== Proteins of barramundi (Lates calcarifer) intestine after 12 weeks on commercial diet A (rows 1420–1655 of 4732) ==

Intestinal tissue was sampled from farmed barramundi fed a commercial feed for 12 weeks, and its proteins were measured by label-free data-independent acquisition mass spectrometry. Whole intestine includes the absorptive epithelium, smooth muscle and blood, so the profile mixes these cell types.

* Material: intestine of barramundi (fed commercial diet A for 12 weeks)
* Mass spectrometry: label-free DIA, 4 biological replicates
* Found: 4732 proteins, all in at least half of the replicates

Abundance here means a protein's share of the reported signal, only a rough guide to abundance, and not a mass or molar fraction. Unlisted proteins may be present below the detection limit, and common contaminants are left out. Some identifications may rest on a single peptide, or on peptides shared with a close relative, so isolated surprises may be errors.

1420. GLA (Alpha-galactosidase (EC 3.2.1.-)) [A0A4W6BW90] | 110 ppm
1421. TOMM22 (Mitochondrial import receptor subunit TOM22 homolog (Translocase of outer membrane 22 kDa subunit homolog)) [A0A4W6BJY4] | 110 ppm
1422. NAGLU (N-acetyl-alpha-glucosaminidase) [A0A4W6EK85] | 110 ppm
1423. MLEC (Malectin) [A0A4W6F525] | 110 ppm
1424. A0A4W6CH62 (NACHT domain-containing protein) | 110 ppm
1425. LOC108894218 (Ras-related protein Rab-8B) [A0A4W6CY72] | 110 ppm
1426. SLC5A1 (Sodium/glucose cotransporter 1 (High affinity sodium-glucose cotransporter) (Solute carrier family 5 member 1)) [A0A4W6BVG7] | 110 ppm
1427. zgc:86896 (Actin-related protein 2/3 complex subunit 1A-A) [A0A4W6D473] | 110 ppm
1428. DHRS9 (Dehydrogenase/reductase (SDR family) member 9) [A0A4W6FLR1] | 110 ppm
1429. cirbpa (Cold inducible RNA binding protein a) [A0A4W6E7J4] | 110 ppm
1430. MPHOSPH10 (Ferritin) [G9BDB7] | 110 ppm
1431. PDIA5 (Protein disulfide isomerase family A, member 5) [A0A4W6EHC3] | 110 ppm
1432. ASPA (Aspartoacylase (EC 3.5.1.15) (Aminoacylase-2)) [A0A4W6EXY7] | 110 ppm
1433. NID1 (Nidogen 1) [A0A4W6CC59] | 110 ppm
1434. LOC108886852 (AH domain-containing protein) [A0A4W6BR71] | 110 ppm
1435. A0A4W6C4L3 (ATP synthase subunit e, mitochondrial) | 110 ppm
1436. VARS1 (Valine--tRNA ligase (EC 6.1.1.9) (Valyl-tRNA synthetase)) [A0A4W6CB37] | 100 ppm
1437. CA6 (Carbonic anhydrase 6 (EC 4.2.1.1) (Carbonate dehydratase VI) (Carbonic anhydrase VI)) [A0A4W6CHE9] | 100 ppm
1438. GBA2 (Non-lysosomal glucosylceramidase (NLGase) (EC 3.2.1.45)) [A0A4W6D7C6] | 100 ppm
1439. A0A4W6CXY5 (Ig-like domain-containing protein) | 100 ppm
1440. si:dkey-250d21.1 (THAP-type domain-containing protein) [A0A4W6EA44] | 100 ppm
1441. UCHL3 (Ubiquitin carboxyl-terminal hydrolase (EC 3.4.19.12)) [A0A4W6DD42] | 100 ppm
1442. PITPNA (Phosphatidylinositol transfer protein alpha isoform) [A0A4W6BWJ3] | 100 ppm
1443. A0A4W6DMT4 (Arsenite methyltransferase) | 100 ppm
1444. RAB14 (Ras-related protein Rab-14) [A0A4W6CIW0] | 100 ppm
1445. SCRN2 (Secernin-2) [A0A4W6DAN5] | 100 ppm
1446. UFM1 (Ubiquitin-fold modifier 1) [A0A4W6FRK3] | 100 ppm
1447. GART (Trifunctional purine biosynthetic protein adenosine-3) [A0A4W6DIG1] | 100 ppm
1448. DDX17 (RNA helicase (EC 3.6.4.13)) [A0A4W6BKR3] | 100 ppm
1449. EIF3H (Eukaryotic translation initiation factor 3 subunit H (eIF3h) (Eukaryotic translation initiation factor 3 subunit 3) (eIF-3 gamma) (eIF3 p40 subunit)) [A0A4W6EJX5] | 100 ppm
1450. ECPAS (Ecm29 proteasome adaptor and scaffold) [A0A4W6G6E0] | 100 ppm
1451. NAE1 (NEDD8-activating enzyme E1 regulatory subunit) [A0A4W6CHW0] | 100 ppm
1452. A0A4W6F286 (Uncharacterized protein) | 100 ppm
1453. ACAT1 (acetyl-CoA C-acetyltransferase (EC 2.3.1.9)) [A0A4W6E3K2] | 100 ppm
1454. rdh12l (Retinol dehydrogenase 12, like) [A0A4W6E0W3] | 100 ppm
1455. hp (Peptidase S1 domain-containing protein) [A0A4W6EWH0] | 100 ppm
1456. PSMG2 (Proteasome assembly chaperone 2) [A0A4W6DZ33] | 100 ppm
1457. LOC108888736 (E3 ubiquitin-protein ligase TRIM21-like) [A0A4W6DIS2] | 100 ppm
1458. HNRNPH3 (Heterogeneous nuclear ribonucleoprotein H3) [A0A4W6FYE3] | 100 ppm
1459. A0A4W6D723 (Retinoblastoma binding protein 4) | 100 ppm
1460. PRKCB (Protein kinase C (EC 2.7.11.13)) [A0A4W6BX51] | 100 ppm
1461. NOP56 (Nucleolar protein 56 (Nucleolar protein 5A)) [A0A4W6CSD3] | 100 ppm
1462. PGRMC2 (Progesterone receptor membrane component 2) [A0A4W6CJI4] | 100 ppm
1463. UQCR10 (Complex III subunit 9) [A0A4W6CS76] | 100 ppm
1464. SMC1A (Structural maintenance of chromosomes protein) [A0A4W6F463] | 100 ppm
1465. LOC108883635 (Integrin, alpha 6b) [A0A4W6EYC6] | 100 ppm
1466. LOC108883916 (Serine/threonine-protein kinase OSR1 (EC 2.7.11.1) (Oxidative stress-responsive 1 protein)) [A0A4W6CBM0] | 100 ppm
1467. A0A4W6E3S9 (SRCR domain-containing protein) | 100 ppm
1468. PSMD12 (Proteasome 26S subunit, non-ATPase 12) [A0A4W6FTR5] | 100 ppm
1469. SNU13 (NHP2-like protein 1) [A0A4W6CS63] | 100 ppm
1470. LOC108875625 (Cytochrome c oxidase subunit) [A0A4W6D854] | 100 ppm
1471. ftr82 (FinTRIM family, member 82) [A0A4W6EDZ8] | 100 ppm
1472. LOC108885413 (Ig-like domain-containing protein) [A0A4W6DHF2] | 100 ppm
1473. PTBP1 (Polypyrimidine tract binding protein 1a) [A0A4W6CT48] | 100 ppm
1474. MACROH2A2 (MacroH2A.2 histone) [A0A4W6FGR9] | 100 ppm
1475. STAT3 (Signal transducer and activator of transcription) [A0A4W6CS37] | 100 ppm
1476. A0A4W6C705 (Uncharacterized protein) | 100 ppm
1477. USO1 (General vesicular transport factor p115) [A0A4W6BSD3] | 100 ppm
1478. GPX4 (Glutathione peroxidase) [A0A4W6ETP6] | 100 ppm
1479. ECHDC2 (Enoyl CoA hydratase domain containing 2) [A0A4W6D0M8] | 100 ppm
1480. PRMT1 (type I protein arginine methyltransferase (EC 2.1.1.319)) [A0A4W6E211] | 100 ppm
1481. trim25 (Tripartite motif containing 25) [A0A4W6DEX4] | 100 ppm
1482. A0A4W6EK61 (Ig-like domain-containing protein) | 100 ppm
1483. pin1 (Peptidyl-prolyl cis-trans isomerase (EC 5.2.1.8)) [A0A4W6DKF1] | 100 ppm
1484. ASRGL1 (Isoaspartyl peptidase/L-asparaginase) [A0A4W6EWZ4] | 100 ppm
1485. PLPBP (Pyridoxal phosphate homeostasis protein (PLP homeostasis protein) (Proline synthase co-transcribed bacterial homolog protein)) [A0A4W6BQK8] | 99 ppm
1486. LOC108899795 (H15 domain-containing protein) [A0A4W6EYX5] | 99 ppm
1487. MARK2 (non-specific serine/threonine protein kinase (EC 2.7.11.1)) [A0A4W6EMN3] | 99 ppm
1488. yes1 (Tyrosine-protein kinase (EC 2.7.10.2)) [A0A4W6EYW4] | 99 ppm
1489. A0A4W6BSF8 (Tripartite motif containing 35-12) | 99 ppm
1490. gnai1 (Guanine nucleotide-binding protein G(i) subunit alpha-1 (Adenylate cyclase-inhibiting G alpha protein)) [A0A4W6C4K2] | 98 ppm
1491. ADD1 (Adducin 1 (alpha)) [A0A4W6CBX4] | 98 ppm
1492. ATP2A3 (Calcium-transporting ATPase (EC 7.2.2.10)) [A0A4W6EI26] | 98 ppm
1493. SEPTIN10 (Septin) [A0A4W6F5G7] | 98 ppm
1494. NPLOC4 (NPL4 homolog, ubiquitin recognition factor) [A0A4W6FX09] | 98 ppm
1495. scp2b (Sterol carrier protein 2b) [A0A4W6CTG2] | 97 ppm
1496. LOC108879315 (Signal transducer and activator of transcription) [A0A4W6EKE7] | 97 ppm
1497. STK3 (Serine/threonine-protein kinase 3 (EC 2.7.11.1)) [A0A4W6DZ55] | 97 ppm
1498. DPYSL5 (Dihydropyrimidinase like 5b) [A0A4W6DG08] | 97 ppm
1499. LOC108898993 (Ubiquitin-conjugating enzyme E2L 3b) [A0A4W6E2Z9] | 97 ppm
1500. NARS1 (Asparagine--tRNA ligase, cytoplasmic (EC 6.1.1.22) (Asparaginyl-tRNA synthetase)) [A0A4W6CXK2] | 97 ppm
1501. A0A4W6F274 (F-actin-capping protein subunit alpha) | 97 ppm
1502. MCM6 (DNA replication licensing factor MCM6 (EC 3.6.4.12)) [A0A4W6CAM1] | 97 ppm
1503. CHP1 (Calcineurin B homologous protein 1) [A0A4W6FEK2] | 96 ppm
1504. HSPBP1 (Aspartate dehydrogenase domain-containing protein) [A0A4W6BJP1] | 96 ppm
1505. KPNA4 (Importin subunit alpha) [A0A4W6BU17] | 96 ppm
1506. LOC108879338 (B30.2/SPRY domain-containing protein) [A0A4W6BR97] | 96 ppm
1507. A0A4W6FFU3 (Ig-like domain-containing protein) | 96 ppm
1508. NUDT21 (Cleavage and polyadenylation specificity factor subunit 5) [A0A4W6C0U3] | 96 ppm
1509. RUVBL2 (RuvB-like helicase (EC 3.6.4.12)) [A0A4W6EEQ3] | 96 ppm
1510. IAH1 (Isoamyl acetate-hydrolyzing esterase 1 homolog) [A0A4W6FE18] | 96 ppm
1511. DCTN4 (Dynactin subunit 4) [A0A4W6CVD1] | 96 ppm
1512. GSPT1 (Eukaryotic peptide chain release factor GTP-binding subunit (ERF2) (Polypeptide release factor 3) (Translation release factor 3)) [A0A4W6BKW5] | 95 ppm
1513. arf1 (ADP-ribosylation factor) [A0A4W6CFD9] | 95 ppm
1514. RBM39 (RNA binding motif protein 39b) [A0A4W6E7R8] | 95 ppm
1515. LOC108889506 (Sulfotransferase (EC 2.8.2.-)) [A0A4W6EQ45] | 95 ppm
1516. ANP32B (Acidic leucine-rich nuclear phosphoprotein 32 family member) [A0A4W6BSK1] | 95 ppm
1517. AIMP1 (Aminoacyl tRNA synthetase complex interacting multifunctional protein 1a) [A0A4W6C9Q3] | 95 ppm
1518. zgc:136472 (Protein disulfide-isomerase) [A0A4W6ETD6] | 95 ppm
1519. TES (Testis derived transcript (3 LIM domains)) [A0A4W6C0U0] | 95 ppm
1520. PSMD7 (Proteasome 26S subunit, non-ATPase 7) [A0A4W6DQ59] | 95 ppm
1521. tbl1xr1a (Transducin (beta)-like 1 X-linked receptor 1b) [A0A4W6EZK9] | 95 ppm
1522. VMA21 (Vacuolar ATPase assembly factor VMA21) [A0A4W6DEV6] | 95 ppm
1523. LOC108873228 (Bactericidal permeability-increasing protein (BPI)) [A0A4W6EZ34] | 94 ppm
1524. HUWE1 (HECT-type E3 ubiquitin transferase (EC 2.3.2.26)) [A0A4W6F1F5] | 94 ppm
1525. TST (Sulfurtransferase) [A0A4W6CWL2] | 94 ppm
1526. XDH (Xanthine dehydrogenase/oxidase (EC 1.17.1.4) (EC 1.17.3.2)) [A0A4W6FUE5] | 94 ppm
1527. A0A4W6FFU6 (Calcium-transporting ATPase (EC 7.2.2.10)) | 94 ppm
1528. CSNK1A1 (non-specific serine/threonine protein kinase (EC 2.7.11.1)) [A0A4W6D9J0] | 93 ppm
1529. MAP1S (Microtubule associated protein 1S) [A0A4W6FVU2] | 93 ppm
1530. NGEF (Neuronal guanine nucleotide exchange factor) [A0A4W6CLR0] | 93 ppm
1531. LSM4 (U6 snRNA-associated Sm-like protein LSm4) [A0A4W6C5L5] | 93 ppm
1532. MOSPD2 (Motile sperm domain containing 2) [A0A4W6CK87] | 93 ppm
1533. LOC108889567 (thiopurine S-methyltransferase (EC 2.1.1.67)) [A0A4W6DRR5] | 93 ppm
1534. BIN1 (Bridging integrator 1) [A0A4W6EZE3] | 93 ppm
1535. A0A4W6CYK6 (E1 ubiquitin-activating enzyme) | 93 ppm
1536. si:ch1073-13h15.3 (Retinol saturase (all-trans-retinol 13,14-reductase) like) [A0A4W6DZV8] | 93 ppm
1537. GADL1 (Glutamate decarboxylase like 1) [A0A4W6EU41] | 93 ppm
1538. OSTC (Oligosaccharyltransferase complex subunit) [A0A4W6ECD3] | 92 ppm
1539. A0A4W6BY79 (Eukaryotic translation initiation factor 5B (Translation initiation factor IF-2)) | 92 ppm
1540. RAP1GDS1 (Rap1 GTPase-GDP dissociation stimulator 1) [A0A4W6FAA4] | 92 ppm
1541. PPIF (Peptidyl-prolyl cis-trans isomerase (PPIase) (EC 5.2.1.8)) [A0A4W6ET34] | 92 ppm
1542. myo1eb (Myosin IEb) [A0A4W6DIZ8] | 92 ppm
1543. CRYZ (Crystallin, zeta (quinone reductase)) [A0A4W6BRU2] | 92 ppm
1544. DAD1 (Dolichyl-diphosphooligosaccharide--protein glycosyltransferase subunit DAD1 (Oligosaccharyl transferase subunit DAD1)) [A0A4W6CUJ3] | 92 ppm
1545. prxl2b (Prostamide/prostaglandin F synthase (EC 1.11.1.20) (Peroxiredoxin-like 2B)) [A0A4W6FN37] | 92 ppm
1546. zgc:110239 (Zgc:123103) [A0A4W6FPB0] | 92 ppm
1547. A0A4W6F8U9 (B30.2/SPRY domain-containing protein) | 92 ppm
1548. tpk1 (Thiamine pyrophosphokinase (EC 2.7.6.2)) [A0A4W6FRF2] | 92 ppm
1549. RPIA (ribose-5-phosphate isomerase (EC 5.3.1.6) (Phosphoriboisomerase)) [A0A4W6BWX3] | 92 ppm
1550. RBM8A (RNA binding motif protein 8A) [A0A4W6BSW2] | 91 ppm
1551. POMP (Proteasome maturation protein) [A0A4W6BYP0] | 91 ppm
1552. AKR1A1 (alcohol dehydrogenase (NADP(+)) (EC 1.1.1.2)) [A0A4W6F0W6] | 91 ppm
1553. DDX1 (ATP-dependent RNA helicase DDX1 (EC 3.6.4.13) (DEAD box protein 1)) [A0A4W6EHK2] | 91 ppm
1554. SRM (Spermidine synthase) [A0A4W6CF23] | 91 ppm
1555. A0A4W6CY96 (Ig-like domain-containing protein) | 91 ppm
1556. LOC108900619 (2Fe-2S ferredoxin-type domain-containing protein) [A0A4W6E3V5] | 91 ppm
1557. galk1 (galactokinase (EC 2.7.1.6) (Galactose kinase)) [A0A4W6EIV1] | 91 ppm
1558. AGL (Glycogen debranching enzyme (EC 2.4.1.25) (EC 3.2.1.33) (Glycogen debrancher)) [A0A4W6G5M0] | 91 ppm
1559. VAPA (Vesicle-associated membrane protein-associated protein A) [A0A4W6FNV1] | 91 ppm
1560. THOP1 (Thimet oligopeptidase 1) [A0A4W6BRE0] | 91 ppm
1561. si:dkey-26c10.5 (Si:dkey-26c10.5) [A0A4W6D8U9] | 91 ppm
1562. dhrs13b.2 (Dehydrogenase/reductase (SDR family) member 13b.2) [A0A4W6BIM8] | 91 ppm
1563. NRDC (Nardilysin b (N-arginine dibasic convertase)) [A0A4W6D3A9] | 91 ppm
1564. A0A4W6DXY6 (Receptor expression-enhancing protein) | 91 ppm
1565. HAGH (Hydroxyacylglutathione hydrolase, mitochondrial (EC 3.1.2.6) (Glyoxalase II)) [A0A4W6DS44] | 91 ppm
1566. IMMT (MICOS complex subunit MIC60 (Mitofilin)) [A0A4W6DAH3] | 90 ppm
1567. LOC108878025 (Tripartite motif containing 35-12) [A0A4W6FLV1] | 90 ppm
1568. FBLN1 (Fibulin-1) [A0A4W6CVB5] | 90 ppm
1569. GPD2 (Glycerol-3-phosphate dehydrogenase, mitochondrial (EC 1.1.5.3)) [A0A4W6DGS6] | 90 ppm
1570. TBL2 (Transducin beta like 2) [A0A4W6DFP7] | 90 ppm
1571. PHPT1 (14 kDa phosphohistidine phosphatase (EC 3.9.1.3) (Phosphohistidine phosphatase 1) (Protein histidine phosphatase)) [A0A4W6FD03] | 90 ppm
1572. ATP6V1C1 (V-type proton ATPase subunit C) [A0A4W6DZF0] | 90 ppm
1573. zgc:158868 (C-factor) [A0A4W6FRJ0] | 90 ppm
1574. ANXA3 (Annexin) [A0A4W6CP85] | 90 ppm
1575. CCDC22 (Coiled-coil domain-containing protein 22) [A0A4W6E8I6] | 90 ppm
1576. LOC108877940 (Cytochrome P450, family 3, subfamily A, polypeptide 65) [A0A4W6F3W3] | 90 ppm
1577. MYPN (Myopalladin) [A0A4W6CUD3] | 90 ppm
1578. A0A4W6DPC9 (Leucine-rich pentatricopeptide repeat containing) | 90 ppm
1579. SGPL1 (sphinganine-1-phosphate aldolase (EC 4.1.2.27) (Sphingosine-1-phosphate aldolase)) [A0A4W6CZJ9] | 90 ppm
1580. HM13 (Histocompatibility (minor) 13) [A0A4W6G586] | 90 ppm
1581. BCKDHA (2-oxoisovalerate dehydrogenase subunit alpha (EC 1.2.4.4) (Branched-chain alpha-keto acid dehydrogenase E1 component alpha chain)) [A0A4W6CFW6] | 90 ppm
1582. A0A4W6G5W9 (Phosphatidylinositol transfer protein beta isoform) | 89 ppm
1583. nat16l (N-acetyltransferase 16, like) [A0A4W6DCT3] | 89 ppm
1584. EML2 (EMAP like 2) [A0A4W6CXT3] | 89 ppm
1585. SEC22B (SEC22 homolog B, vesicle trafficking protein b) [A0A4W6FU23] | 89 ppm
1586. HIP1 (Huntingtin interacting protein 1) [A0A4W6E7U2] | 89 ppm
1587. HOGA1 (4-hydroxy-2-oxoglutarate aldolase, mitochondrial (EC 4.1.3.16) (Dihydrodipicolinate synthase-like) (Probable 2-keto-4-hydroxyglutarate aldolase)) [A0A4W6EIP0] | 89 ppm
1588. mrc1b (Mannose receptor, C type 1b) [A0A4W6EYX3] | 89 ppm
1589. VPS26B (Vacuolar protein sorting 26 homolog B, like) [A0A4W6DW48] | 89 ppm
1590. PREP (Prolyl endopeptidase (EC 3.4.21.-)) [A0A4W6EKM2] | 89 ppm
1591. QDPR (Dihydropteridine reductase (EC 1.5.1.34) (Quinoid dihydropteridine reductase)) [A0A4W6CUK1] | 89 ppm
1592. PPIP5K1 (Inositol hexakisphosphate and diphosphoinositol-pentakisphosphate kinase (EC 2.7.4.24)) [A0A4W6FWQ9] | 88 ppm
1593. A0A4W6F865 (NACHT domain-containing protein) | 88 ppm
1594. LOC108883426 (Cadherin domain-containing protein) [A0A4W6DB63] | 88 ppm
1595. CRYL1 (L-gulonate 3-dehydrogenase (EC 1.1.1.45) (L-gulonate 3-dehydrogenase)) [A0A4W6DPS4] | 88 ppm
1596. ctnna1 (Catenin (cadherin-associated protein), alpha 1) [A0A4W6CV32] | 88 ppm
1597. ATL3 (Atlastin 3) [A0A4W6EXV2] | 88 ppm
1598. lemd1 (Peptidase M20 domain containing 1, tandem duplicate 2) [A0A4W6DK24] | 88 ppm
1599. A0A4W6CV44 (Biliverdin reductase A) | 88 ppm
1600. ACAP1 (Arf-GAP with coiled-coil, ANK repeat and PH domain-containing protein (Cnt-b) (Centaurin-beta)) [A0A4W6D349] | 88 ppm
1601. HEXA (Beta-hexosaminidase (EC 3.2.1.52)) [A0A4W6DIZ0] | 88 ppm
1602. WBP2 (WW domain binding protein 2) [A0A4W6FBD5] | 88 ppm
1603. FAU (FAU ubiquitin like and ribosomal protein S30 fusion a) [A0A4W6FF42] | 88 ppm
1604. eps8l3b (EPS8-like 3b) [A0A4W6CBQ4] | 88 ppm
1605. A0A4W6CKT0 (Ig-like domain-containing protein) | 88 ppm
1606. atp2a2a (Calcium-transporting ATPase (EC 7.2.2.10)) [A0A4W6G755] | 88 ppm
1607. zgc:63587 (Zgc:63587) [A0A4W6BZI4] | 88 ppm
1608. vamp2 (Vesicle-associated membrane protein 2 (Synaptobrevin-2)) [A0A4W6F3X3] | 88 ppm
1609. MOB1A (MOB kinase activator 1A) [A0A4W6GA32] | 88 ppm
1610. LOC108901470 (Cytochrome c oxidase subunit 6C (Cytochrome c oxidase polypeptide VIc)) [A0A4W6BN97] | 88 ppm
1611. SPCS3 (Signal peptidase complex subunit 3) [A0A4W6F8R8] | 87 ppm
1612. A0A4W6BI94 (NACHT domain-containing protein) | 87 ppm
1613. CFAP298 (Cilia and flagella associated protein 298) [A0A4W6FV08] | 87 ppm
1614. HMGB2 (High mobility group protein B2 (High mobility group protein 2)) [A0A4W6CXY2] | 87 ppm
1615. NAP1L1 (Nucleosome assembly protein 1-like 1) [A0A4W6E5C4] | 87 ppm
1616. LOC108884621 (COP9 signalosome complex subunit 8) [A0A4W6FPL4] | 87 ppm
1617. AEBP1 (AE binding protein 1) [A0A4W6FTL6] | 87 ppm
1618. DSC3 (Desmocollin 2 like) [A0A4W6DBL7] | 87 ppm
1619. SNX1 (Sorting nexin 1a) [A0A4W6CFS3] | 87 ppm
1620. DDB1 (DNA damage-binding protein 1 (Damage-specific DNA-binding protein 1)) [A0A4W6EN07] | 87 ppm
1621. ACSS3 (Acyl-CoA synthetase short-chain family member 3, mitochondrial (EC 6.2.1.1) (EC 6.2.1.17) (Acetate--CoA ligase 3) (Propionate--CoA ligase)) [A0A4W6BY44] | 87 ppm
1622. KYAT1 (Kynurenine aminotransferase 1) [A0A4W6BTJ8] | 87 ppm
1623. CUTC (Copper homeostasis protein cutC homolog) [A0A4W6CG91] | 87 ppm
1624. LMNB2 (Lamin B2) [A0A4W6CZ45] | 86 ppm
1625. A0A4W6END0 (SEC24 homolog C, COPII coat complex component) | 86 ppm
1626. PDCD6 (Programmed cell death 6) [A0A4W6EF50] | 86 ppm
1627. DDX5 (RNA helicase (EC 3.6.4.13)) [A0A4W6EUS8] | 86 ppm
1628. ACAD11 (Acyl-CoA dehydrogenase family member 11) [A0A4W6D0I2] | 86 ppm
1629. EHD4 (EH-domain containing 4) [A0A4W6DJ27] | 86 ppm
1630. BUB3 (Mitotic checkpoint protein BUB3) [A0A4W6F727] | 86 ppm
1631. NCLN (Nicalin) [A0A4W6FSQ8] | 85 ppm
1632. SLC25A12 (Solute carrier family 25 member 12) [A0A4W6EY01] | 85 ppm
1633. CALML4 (Calmodulin-like 4a) [A0A4W6F4J3] | 85 ppm
1634. DCPS (m7GpppX diphosphatase (EC 3.6.1.59)) [A0A4W6FVA0] | 85 ppm
1635. CRK (Adapter molecule crk) [A0A4W6BQY7] | 85 ppm
1636. ARHGAP18 (Rho GTPase activating protein 18) [A0A4W6EQ65] | 85 ppm
1637. A0A4W6BWH3 (Laminin, alpha 4) | 85 ppm
1638. FSCN1 (Fascin) [A0A4W6DC04] | 85 ppm
1639. ACACB (acetyl-CoA carboxylase (EC 6.4.1.2)) [A0A4W6G9L0] | 84 ppm
1640. si:ch211-215k15.4 (F5/8 type C domain-containing protein) [A0A4W6CHU8] | 84 ppm
1641. alyref (Aly/REF export factor) [A0A4W6BPQ8] | 84 ppm
1642. A0A4W6CYN3 (Ubiquitin-activating enzyme E1 C-terminal domain-containing protein) | 84 ppm
1643. CARM1 (Histone-arginine methyltransferase CARM1 (EC 2.1.1.319) (Coactivator-associated arginine methyltransferase 1) (Protein arginine N-methyltransferase 4)) [A0A4W6E0V8] | 84 ppm
1644. cfi (Complement factor I) [A0A4W6DI18] | 84 ppm
1645. PABPN1 (Poly(A) binding protein, nuclear 1) [A0A4W6BXS8] | 84 ppm
1646. plcg2 (1-phosphatidylinositol 4,5-bisphosphate phosphodiesterase gamma (EC 3.1.4.11)) [A0A4W6EXU7] | 84 ppm
1647. LONP1 (Lon protease homolog, mitochondrial (EC 3.4.21.53)) [A0A4W6BU75] | 84 ppm
1648. ARL1 (ADP-ribosylation factor-like protein 1) [A0A4W6DWE8] | 84 ppm
1649. NDUFS4 (NADH dehydrogenase [ubiquinone] iron-sulfur protein 4, mitochondrial) [A0A4W6BKP3] | 83 ppm
1650. PAFAH1B1 (Lissencephaly-1 homolog) [A0A4W6DIR2] | 83 ppm
1651. TPP1 (Tripeptidyl peptidase I) [A0A4W6EES5] | 83 ppm
1652. FNTB (Protein farnesyltransferase subunit beta (FTase-beta) (EC 2.5.1.58)) [A0A4W6FWY2] | 83 ppm
1653. LOC108882017 (RNA binding motif protein 4.3) [A0A4W6CX37] | 83 ppm
1654. LETM1 (Mitochondrial proton/calcium exchanger protein (Electroneutral mitochondrial K(+)/H(+)exchanger) (Leucine zipper-EF-hand-containing transmembrane protein 1)) [A0A4W6BKR0] | 83 ppm
1655. NDUFB10 (NADH dehydrogenase [ubiquinone] 1 beta subcomplex subunit 10 (Complex I-PDSW) (NADH-ubiquinone oxidoreductase PDSW subunit)) [A0A4W6DU94] | 83 ppm